Proximity labelling around the AP-4 adaptor complex in Plasmodium falciparum blood stages (N-terminal miniTurbo)

An FKBP-tagged AP-4 mu subunit was expressed from its own locus in asexual blood-stage malaria parasites. Rapalog bridged this tag to an FRB-fused miniTurbo biotin ligase, here on the N-terminal side, so that proteins near AP-4 were biotinylated during a short biotin pulse. Streptavidin pull-downs from cultures with and without rapalog were compared.

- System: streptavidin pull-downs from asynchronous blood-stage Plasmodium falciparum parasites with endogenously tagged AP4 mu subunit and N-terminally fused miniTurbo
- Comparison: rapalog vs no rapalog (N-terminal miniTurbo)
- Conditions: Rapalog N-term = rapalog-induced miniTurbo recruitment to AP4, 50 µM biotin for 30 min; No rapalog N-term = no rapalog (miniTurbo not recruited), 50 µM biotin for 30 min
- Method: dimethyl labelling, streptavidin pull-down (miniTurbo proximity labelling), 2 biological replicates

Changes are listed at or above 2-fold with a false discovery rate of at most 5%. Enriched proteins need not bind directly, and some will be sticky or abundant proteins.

Of 1268 proteins tested, 52 were enriched.

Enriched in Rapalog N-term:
AP-4 complex subunit epsilon, putative (PF3D7_0904100): 30x, q=0.01; conserved Plasmodium protein, unknown function (PF3D7_0408100): 20x, q=0.03; AP-4 complex subunit mu, putative (PF3D7_1119500): 15x, q=0.01; AP-4 complex accessory subunit Tepsin, putative (PF3D7_1459600): 11x, q=0.01; clathrin heavy chain, putative (PF3D7_1219100): 9.5x, q=0.01; copper-transporting ATPase (PF3D7_0904900): 7x, q=0.01; cation diffusion facilitator family protein, putative (PF3D7_0715900): 6.7x, q=0.03; ATP-dependent 6-phosphofructokinase (PF3D7_0915400): 6.7x, q=0.01; kelch domain-containing protein, putative (PF3D7_1205400): 6.6x, q=0.04; AP-4 complex subunit beta, putative (PF3D7_0730200): 6.5x, q=0.01.
clathrin light chain, putative (PF3D7_1435500): 5.7x, q=0.01; vesicle transport v-SNARE protein VTI1, putative (PF3D7_1236000): 4.1x, q=0.03; HP12 protein homolog, putative (PF3D7_1432800): 4.1x, q=0.02; conserved Plasmodium protein, unknown function (PF3D7_0815500): 3.7x, q=0.03; conserved Plasmodium membrane protein, unknown function (PF3D7_0419500): 3.7x, q=0.04; GRIP and coiled-coil domain-containing protein (PF3D7_0305200): 3.7x, q=0.02; inosine-5-monophosphate dehydrogenase (PF3D7_0920800): 3.4x, q=0.02; conserved Plasmodium membrane protein, unknown function (PF3D7_1132400): 3.4x, q=0.03; conserved Plasmodium protein, unknown function (PF3D7_1147300): 3.3x, q=0.03; Vacuolar iron transporter (VIT): 3.2x, q=0.04.
GTPase-activating protein, putative (PF3D7_0804900): 3x, q=0.03; DIX domain-containing protein, putative (PF3D7_1421000): 3x, q=0.03; protein kinase, putative (PF3D7_0503500): 3x, q=0.03; syntaxin, Qa-SNARE family (PF3D7_1332000): 2.7x, q=0.03; conserved Plasmodium protein, unknown function (PF3D7_0609300): 2.7x, q=0.04; conserved Plasmodium protein, unknown function (PF3D7_0721200): 2.6x, q=0.04; Adenylate kinase 1 (AK1): 2.5x, q=0.04; DnaJ protein, putative (PF3D7_1411300): 2.5x, q=0.03; CorA-like Mg2+ transporter protein, putative (PF3D7_1427600): 2.5x, q=0.04; glutamine-dependent NAD(+) synthetase, putative (PF3D7_0926700): 2.4x, q=0.03.
serine/threonine protein kinase, putative (PF3D7_1247500): 2.4x, q=0.03; AP-1 complex subunit gamma, putative (PF3D7_1455500): 2.4x, q=0.03; CRAL/TRIO domain-containing protein, putative (PF3D7_1127600): 2.4x, q=0.04; nuclear movement protein, putative (PF3D7_1336800): 2.3x, q=0.03; syntaxin, Qa-SNARE family (PF3D7_1104100): 2.3x, q=0.03; CS domain protein, putative (PF3D7_0813200): 2.3x, q=0.03; conserved protein, unknown function (PF3D7_1408700): 2.3x, q=0.03; V-type proton ATPase subunit a, putative (PF3D7_0806800): 2.3x, q=0.04; DNA polymerase delta catalytic subunit (PF3D7_1017000): 2.3x, q=0.03; isoleucine--tRNA ligase, putative (PF3D7_1332900): 2.3x, q=0.03.
conserved Plasmodium protein, unknown function (PF3D7_1104300): 2.3x, q=0.03; DNA helicase MCM8, putative (PF3D7_1211300): 2.3x, q=0.03; golgi re-assembly stacking protein 1 (PF3D7_1017300): 2.2x, q=0.03; protein phosphatase containing kelch-like domains (PF3D7_1466100): 2.2x, q=0.05; Rab3 GTPase-activating protein non-catalytic subunit, putative (PF3D7_1016200): 2.2x, q=0.04; valine--tRNA ligase, putative (PF3D7_1461900): 2.2x, q=0.03; RNA transcription, translation and transport factor protein, putative (PF3D7_1112500): 2.2x, q=0.04; conserved Plasmodium protein, unknown function (PF3D7_1452600): 2.1x, q=0.04; HSP90 co-chaperone p23 (PF3D7_1453700): 2.1x, q=0.04; DnaJ protein, putative (PF3D7_0523400): 2.1x, q=0.04.
conserved Plasmodium protein, unknown function (PF3D7_0411800): 2x, q=0.03; methionine--tRNA ligase (PF3D7_1034900): 2x, q=0.03.

The AP-4 epsilon, mu and beta subunits and tepsin are strongly enriched, together with the uncharacterised protein PF3D7_0408100. Transporters such as the copper-transporting ATPase, a cation diffusion facilitator and the vacuolar iron transporter are candidate cargo. DNA polymerase delta is a less obvious neighbour and may be background.